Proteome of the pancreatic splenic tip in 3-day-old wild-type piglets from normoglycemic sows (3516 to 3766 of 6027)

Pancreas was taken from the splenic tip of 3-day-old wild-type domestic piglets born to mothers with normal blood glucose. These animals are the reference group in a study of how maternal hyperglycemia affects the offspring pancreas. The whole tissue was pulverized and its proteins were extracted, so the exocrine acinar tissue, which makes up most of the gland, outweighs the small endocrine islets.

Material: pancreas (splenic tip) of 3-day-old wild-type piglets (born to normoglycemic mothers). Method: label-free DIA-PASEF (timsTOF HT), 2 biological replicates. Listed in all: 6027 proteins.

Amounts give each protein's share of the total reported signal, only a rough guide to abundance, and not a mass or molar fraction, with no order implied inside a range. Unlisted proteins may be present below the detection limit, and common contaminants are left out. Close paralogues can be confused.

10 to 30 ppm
Ig-like domain-containing protein (A0A286ZIM1); Glycerol-3-phosphate dehydrogenase (A0A287AV28); SH2 domain-containing protein (A0A8W4FQS3); Iron-sulfur clusters transporter ABCB7, mitochondrial (ABCB7) [A0A286ZXE4]; Protein Abitram (ABITRAM) [F1SP28]; Actin binding LIM protein 1 (ABLIM1) [A0A287BMM8]; Acyl-CoA thioesterase 9 (ACOT9) [A0A480V3W7]; Propionate--CoA ligase (ACSS2) [A0A287BEZ5].
Hydroxyacid-oxoacid transhydrogenase, mitochondrial (ADHFE1) [A0A5G2QMA8]; Adiponectin, C1Q and collagen domain containing (ADIPOQ) [A0A287AHI7]; AT-hook containing transcription factor 1 (AHCTF1) [A0A287A0A3]; PDZ domain-containing protein (AHNAK2) [A0A286ZXM0]; non-specific serine/threonine protein kinase (AKT2) [K7GMU6]; Chitobiosyldiphosphodolichol beta-mannosyltransferase (ALG1) [A0A5G2R104]; Ankyrin repeat and MYND domain containing 2 (ANKMY2) [F1SEJ0]; Ankyrin repeat domain 17 (ANKRD17) [A0A286ZNN8].
Ankyrin repeat domain 28 (ANKRD28) [A0A287ADP9]; Rho guanine nucleotide exchange factor 7 (ARHGEF7) [A0A286ZPM4]; AT-rich interactive domain-containing protein 3 (ARID3A) [F1S6T2]; Ankyrin repeat and SOCS box containing 9 (ASB9) [K7GN41]; Atlastin GTPase 2 (ATL2) [A0A286ZMD2]; Serine-protein kinase ATM (ATM) [Q6PQD5]; V-type proton ATPase subunit F (ATP6V1F) [A0A8D1H0W9]; Bridging integrator 3 (BIN3) [A0A4X1VAS8].
Bystin like (BYSL) [I3LH38]; Calcium dependent secretion activator (CADPS) [A0A286ZIE7]; Calmodulin regulated spectrin associated protein family member 3 (CAMSAP3) [A0A287ASM9]; Calpain-7 (CAPN7) [A0FKG7]; Core-binding factor subunit beta (CBFB) [A0A5G2R2L4]; Cystathionine beta-synthase (CBS) [A0A287AYK3]; Coiled-coil and C2 domain containing 1A (CC2D1A) [A0A287AAX8]; CD5 molecule like (CD5L) [A0A287AE58].
CDC42 effector protein 4 (CDC42EP4) [F1RV35]; Centrosomal protein 43 (CEP43) [A0A287AHW3]; Complement factor H (CFH) [A0A287B388]; Coiled-coil-helix-coiled-coil-helix domain containing 5 (CHCHD5) [A0A4X1V615]; Rab proteins geranylgeranyltransferase component A (CHM) [K7GL59]; Cytoplasmic linker associated protein 1 (CLASP1) [A0A286ZP90]; Polyribonucleotide 5'-hydroxyl-kinase Clp1 (CLP1) [A0A286ZKE4]; Contactin-1 (CNTN1) [A0A287B9Q3].
COP9 signalosome subunit 5 (COPS5) [A0A287A976]; Carboxypeptidase B2 (CPB2) [A0A5G2QH75]; Calcium release activated channel regulator 2A (CRACR2A) [A0A287A629]; Protein cereblon (CRBN) [A0A287BAH3]; Carnitine O-octanoyltransferase (CROT) [A0A287B7Y5]; Crystallin zeta like 1 (CRYZL1) [A0A4X1TWR0]; Catenin delta 2 (CTNND2) [A0A5G2QHN8]; Carboxypeptidase (CTSA) [A0A480LAY6].
Cathepsin S (CTSS) [A0A2C9F3B0]; Cullin 4A (CUL4A) [A0A5G2RG48]; Cytohesin-2 (CYTH2) [A0A287APG9]; Dephospho-CoA kinase domain-containing protein (DCAKD) [A0A287AUK1]; 2-oxoadipate dehydrogenase complex component E1 (DHTKD1) [A0A287ALM2]; Pre-mRNA-splicing factor ATP-dependent RNA helicase DHX16 (DHX16) [Q767K6]; Double PHD fingers 2 (DPF2) [F1RRH9]; Sister chromatid cohesion protein DCC1 (DSCC1) [A0A287AM99].
Dymeclin (DYM) [A0A480JQY8]; Dynein light chain Tctex-type 3 (DYNLT3) [I3LUI9]; EEF1A lysine methyltransferase 2 (EEF1AKMT2) [F1SDP1]; E74 like ETS transcription factor 2 (ELF2) [A0A4X1VFN4]; Engulfment and cell motility 2 (ELMO2) [A0A286ZKS3]; Elongation of very long chain fatty acids protein 1 (ELOVL1) [A0A287AJA7]; ER membrane protein complex subunit 4 (EMC4) [A0A286ZIA2]; Ectonucleotide pyrophosphatase/phosphodiesterase 2 (ENPP2) [F1S280].
Exocyst complex component 2 (EXOC2) [A0A286ZZM4]; Exocyst complex component (EXOC6) [A0A480IUJ5]; Exosome complex component RRP41 (EXOSC4) [F1RSL0]; Protein FAM118B (FAM118B) [I3L632]; F-box protein 6 (FBXO6) [A0A287A070]; F-box protein 7 (FBXO7) [D2WL18]; FRAS1 related extracellular matrix 2 (FREM2) [F1RS31]; GA binding protein transcription factor subunit alpha (GABPA) [A0A4X1UF03].
Gag (gag) [A8NBY5]; N-acetylgalactosamine-6-sulfatase (GALNS) [Q8WNQ7]; GRIP and coiled-coil domain containing 2 (GCC2) [F1SU27]; Geranylgeranyl diphosphate synthase 1 (GGPS1) [A0A287ARC4]; Growth hormone-inducible transmembrane protein (GHITM) [F1SEQ3]; GIPC PDZ domain containing family member 1 (GIPC1) [A0A8D1TFE5]; Nucleolar GTP-binding protein 2 (GNL2) [A0A4X1VR06]; N-acetylglucosamine-6-sulfatase (GNS) [A0A287A524].
Transcription initiation factor IIB (GTF2B) [A0A8D1MYQ1]; General transcription factor 3C polypeptide 3 isoform 1 (GTF3C3) [A0A4X1VEY1]; Guanylate cyclase soluble subunit alpha-1 (GUCY1A1) [Q4ZHR8]; H2B clustered histone 4 (H2BC4) [F2Z581]; HEXIM P-TEFb complex subunit 1 (HEXIM1) [A0A5G2RFM4]; Protein Hikeshi (HIKESHI) [I3LNC7]; 3beta-hydroxysteroid 3-dehydrogenase (HSD17B7) [A0A8D0Q2K3]; HtrA serine peptidase 2 (HTRA2) [A0A287A6X5].
Huntingtin (HTT) [A0A286ZRA0]; Interferon induced protein with tetratricopeptide repeats 5 (IFIT5) [A0A8D0WX68]; Insulin-like growth factor-binding protein 5 (IGFBP5) [Q28985]; IMP U3 small nucleolar ribonucleoprotein 3 (IMP3) [F1SJ73]; Integrator complex subunit 1 (INTS1) [F1RIV4]; Integrator complex subunit 9 (INTS9) [A0A287BRS7]; Importin 8 (IPO8) [A0A286ZXP3]; Iron-responsive element-binding protein 2 (IREB2) [B3VKQ2].
Integrin subunit alpha 3 (ITGA3) [F1RT62]; KIF-binding protein (KIFBP) [A0A4X1TLJ5]; Importin subunit alpha (KPNA4) [A0A4X1VC39]; trans-L-3-hydroxyproline dehydratase (L3HYPDH) [A0A286ZTS1]; Lipopolysaccharide-binding protein (LBP) [I3L5U6]; Amine oxidase (LOC100520329) [A0A286ZI83]; UDP-glucuronosyltransferase (LOC100623504) [A0A286ZRB6]; Large subunit GTPase 1 homolog (LSG1) [A0A287BR18].
Lipolysis stimulated lipoprotein receptor (LSR) [F1RM78]; Protein LTV1 homolog (LTV1) [A0A287BEJ0]; mitogen-activated protein kinase kinase (MAP2K4) [A0A287B4Y9]; MAPK activated protein kinase 3 (MAPKAPK3) [A0A5K1UJP6]; Methyl-CpG binding domain protein 3 (MBD3) [F1SDI3]; Melanoma cell adhesion molecule (MCAM) [A0A4X1SE16]; MCC regulator of WNT signaling pathway (MCC) [A0A5G2R1I9]; Minichromosome maintenance complex component 3 associated protein (MCM3AP) [I3LCF4].
Midasin (MDN1) [F1RY22]; Mediator of RNA polymerase II transcription subunit 25 (MED25) [A0A5G2QZC7]; tRNA (guanine-N(7)-)-methyltransferase (METTL1) [A0A8W4FDJ8]; Mitofusin 2 (MFN2) [A0A287BLE2]; Alpha-1,6-mannosyl-glycoprotein 2-beta-N-acetylglucosaminyltransferase (MGAT2) [O19071]; Target of rapamycin complex subunit LST8 (MLST8) [F1RFA8]; Matrix metalloproteinase-14 (MMP14) [Q9XT90]; MOB kinase activator 2 (MOB2) [A0A5G2RFZ4].
Myosin phosphatase Rho interacting protein (MPRIP) [M3V857]; Large ribosomal subunit protein uL14m (MRPL14) [F1RQV7]; Mitochondrial ribosomal protein L27 (MRPL27) [A0A8D1GXN2]; Large ribosomal subunit protein mL38 (MRPL38) [F1RW03]; Mitochondrial ribosomal protein L39 (MRPL39) [A0A287ANF1]; Large ribosomal subunit protein mL49 (MRPL49) [A0A287A0K2]; Mitochondrial ribosomal protein S34 (MRPS34) [A0A287AVS9]; Musashi RNA binding protein 2 (MSI2) [A0A286ZLC8].
Mitochondrial amidoxime-reducing component 1 (MTARC1) [A0A287B6R1]; Mitochondrial transcription termination factor 4 (MTERF4) [F1SI05]; Mitochondrial fission regulator (MTFR1L) [F1STT6]; 5-methyltetrahydrofolate-homocysteine methyltransferase reductase (MTRR) [A0A286ZN98]; N-alpha-acetyltransferase 35, NatC auxiliary subunit (NAA35) [A0A287BIH4]; N-acetylneuraminic acid phosphatase (NANP) [A0A8W4FH71]; Condensin complex subunit 2 (NCAPH) [F1SU46]; Nuclear cap-binding protein subunit 3 (NCBP3) [F1RGS3].
Negative elongation factor complex member A (NELFA) [A0A287BTA1]; Nucleoside diphosphate kinase (NME4) [F1RGV5]; Nicotinamide-nucleotide adenylyltransferase (NMNAT3) [A0A5G2RAR2]; Nucleolar complex associated 4 homolog (NOC4L) [A0A287BAD7]; NOP protein chaperone 1 (NOPCHAP1) [A0A287B664]; Aminopeptidase-like 1 (NPEPL1) [A5GFT5]; Neuropilin (NRP1) [A0A5G2RE32]; Cytosolic purine 5'-nucleotidase (NT5C2) [F1S848].
Nucleoporin 153 (NUP153) [A0A287BF68]; Nucleoporin 160 (NUP160) [A0A8W4FHV1]; Nuclear RNA export factor 1 (NXF1) [I3LNX4]; One cut domain family member (ONECUT3) [F1SDH9]; Oxysterol-binding protein (OSBPL1A) [A0A5G2QF16]; P2X purinoceptor (P2RX4) [A0A286ZYA9]; Phosphofurin acidic cluster sorting protein 1 (PACS1) [A0A287BMC4]; PAXX non-homologous end joining factor (PAXX) [A0A287A3K1].
Protein-serine/threonine kinase (PDK3) [A0A287AHT1]; Peroxisomal biogenesis factor 19 (PEX19) [I3LRG2]; phytanoyl-CoA dioxygenase (PHYH) [A0A286ZZ49]; PIH1 domain-containing protein 1 (PIH1D1) [A0A287ACS5]; Phosphoinositide-3-kinase adaptor protein 1 (PIK3AP1) [A0A286ZSM8]; protein kinase C (PKN1) [A0A287AYN9]; Plakophilin 4 (PKP4) [F1RPT5]; 1-phosphatidylinositol 4,5-bisphosphate phosphodiesterase (PLCB3) [F1RQ08].
Phosphoinositide phospholipase C (PLCD1) [A0A8W4FCN0]; Pleckstrin homology domain containing A5 (PLEKHA5) [F1SQZ2]; Protein O-linked-mannose beta-1,4-N-acetylglucosaminyltransferase 2 (POMGNT2) [F1SRD5]; Peter pan homolog (PPAN) [F1S3I2]; Phosphopantothenoylcysteine decarboxylase (PPCDC) [A0A287BGM1]; Periphilin 1 (PPHLN1) [A0A286ZLW2]; Peptidyl-prolyl cis-trans isomerase (PPIL4) [I3LGX0]; Serine/threonine-protein phosphatase 2A 65 kDa regulatory subunit A beta isoform (PPP2R1B) [P54613].
Serine/threonine-protein phosphatase 2A 56 kDa regulatory subunit (PPP2R5E) [A0A4X1WCE7]; Protein phosphatase 4 regulatory subunit 1 (PPP4R1) [A0A287AB21]; DNA primase large subunit (PRIM2) [A0A287BKW0]; Pre-mRNA-splicing factor 38B (PRPF38B) [A0A287BRN9]; protein-tyrosine-phosphatase (PTPRG) [A0A287BL66]; KH domain-containing RNA-binding protein QKI (QKI) [Q5W9D5]; Queuine tRNA-ribosyltransferase accessory subunit 2 (QTRT2) [A0A286ZYH2]; Rabaptin, RAB GTPase binding effector protein 1 (RABEP1) [A0A287A3T3].
RB1 inducible coiled-coil 1 (RB1CC1) [A0A286ZKU3]; RB binding protein 5, histone lysine methyltransferase complex subunit (RBBP5) [A0A8D0NW66]; E3 ubiquitin-protein ligase RBBP6 isoform 2 (RBBP6) [A0A287A5U1]; RNA-binding protein 4B (RBM4B) [Q06AT9]; All-trans-retinol 13,14-reductase (RETSAT) [F1SVB2]; Ribonuclease H2 subunit C (RNASEH2C) [F1RRK5]; RING-type E3 ubiquitin transferase (RNF126) [A0A8W4FG94]; E3 ubiquitin protein ligase (RNF40) [F1RG77].
Large ribosomal subunit protein uL30 (RPL7L1) [A5GFQ0]; RNA pseudouridine synthase domain containing 2 (RPUSD2) [A0A8W4FN18]; Remodeling and spacing factor 1 (RSF1) [F1STY8]; Replication termination factor 2 (RTF2) [A5GFW7]; SR-related CTD associated factor 8 (SCAF8) [A0A287AAW2]; Synthesis of cytochrome C oxidase 1 (SCO1) [A0A287ACH8]; SCY1 like pseudokinase 2 (SCYL2) [A0A287AN91]; Selenoprotein T (SELENOT) [A0A8D0WIA3].
O-phosphoseryl-tRNA(Sec) selenium transferase (SEPSECS) [A0A287BER0]; K-Cl cotransporter (SLC12A4) [O18887]; Proton-coupled zinc antiporter SLC30A9, mitochondrial (SLC30A9) [A0A5G2QXW4]; Choline transporter-like protein 2 (SLC44A2) [F1S584]; Probable RNA polymerase II nuclear localization protein SLC7A6OS (SLC7A6OS) [A0A4X1UF84]; Mothers against decapentaplegic homolog (SMAD1) [A0A286ZLR6]; SMCR8-C9orf72 complex subunit (SMCR8) [A0A287BAX9]; Telomerase-binding protein EST1A (SMG6) [F1RHH0].
Sphingomyelin phosphodiesterase (SMPD1) [F1RMN6]; Single-strand-selective monofunctional uracil-DNA glycosylase 1 (SMUG1) [A0A4X1W4T3]; Spondin-1 (SPON1) [A0A4X1TLK4]; Serine palmitoyltransferase long chain base subunit 2 (SPTLC2) [F1SE08]; Cohesin subunit SA (STAG2) [A0A286ZJX5]; Syntaxin 16 (STX16) [A0A5G2QXS3]; Syntaxin binding protein 3 (STXBP3) [F1S5Y5]; SURF1-like protein (SURF1) [A0A287B4H7].
Surfeit 2 (SURF2) [A0A286ZTU1]; Supervillin (SVIL) [A0A287BT51]; Tyrosine-protein kinase (SYK) [A0A286ZZ61]; Synergin gamma (SYNRG) [A0A287B2Y3]; TBC1 domain family member 8B (TBC1D8B) [K7GLS0]; F-box-like/WD repeat-containing protein TBL1X isoform a (TBL1X) [K7GP27]; TBL1X/Y related 1 (TBL1XR1) [A0A4X1V5G1]; Transcription elongation factor (TCEA3) [A0A5G2Q9G1].
Threonine synthase like 2 (THNSL2) [I3L5P4]; THO complex subunit 2 (THOC2) [A0A287AC85]; Mitochondrial import inner membrane translocase subunit (TIMM10B) [A0A5G2R1A5]; TIP41-like protein (TIPRL) [A0A4X1V4M0]; Protein TMED8 isoform b (TMED8) [A0A287BD45]; Transmembrane protein 126A (TMEM126A) [I3LJK4]; Transmembrane protein 238 (TMEM238) [A0A287BCQ2]; Cell cycle control protein (TMEM30B) [A0A8W4FED1].
Transmembrane protein 68 (TMEM68) [A0A8D1WF85]; Target of myb1 like 1 membrane trafficking protein (TOM1L1) [A0A286ZN79]; Tumor protein p53 binding protein 1 (TP53BP1) [A0A286ZZU1]; Trafficking protein particle complex subunit 9 (TRAPPC9) [A0A8W4FKK1]; Tripartite motif-containing protein 2 (TRIM2) [A0A287A9K5]; tRNA (uracil(54)-C(5))-methyltransferase (TRMT2A) [F1RHM9]; tRNA (guanine(37)-N1)-methyltransferase (TRMT5) [A0A287BFX8]; Transformation/transcription domain associated protein (TRRAP) [A0A286ZTI2].
thioredoxin-disulfide reductase (TXNRD2) [A0A286ZJ07]; Uveal autoantigen with coiled-coil domains and ankyrin repeats (UACA) [A0A287A6Z5]; Ubiquitin-like protein 4A (UBL4A) [A0A287A2J4]; Ubiquitin protein ligase E3 component n-recognin 5 (UBR5) [I3LGM1]; Ubiquitin protein ligase E3 component n-recognin 7 (UBR7) [F1SD54]; Ubiquitin carboxyl-terminal hydrolase 16 (USP16) [A0A286ZPB7]; U3 small nucleolar RNA-associated protein 14 homolog A (UTP14A) [A0A5G2QFJ2]; Protein VAC14 homolog (VAC14) [F1S3E8].
Vesicle-associated membrane protein 8 (VAMP8) [A0A8W4FA01]; Versican core protein (VCAN) [F1REZ2]; VGF nerve growth factor inducible (VGF) [A0A287B049]; WASH complex subunit 5 (WASHC5) [A0A287A0F4]; WD repeat and HMG-box DNA binding protein 1 (WDHD1) [F1SSP1]; WD repeat domain 13 (WDR13) [I3LPL0]; Tyrosine-protein kinase (YES1) [A0A287BQX1]; Zinc finger CCCH-type containing 4 (ZC3H4) [A0A5G2QQC3].
Zinc finger protein 428 (ZNF428) [F1RMW0]; Zinc finger protein 593 (ZNF593) [A0A5G2QTK2]; Zinc finger ZZ-type and EF-hand domain containing 1 (ZZEF1) [A0A287B0L4].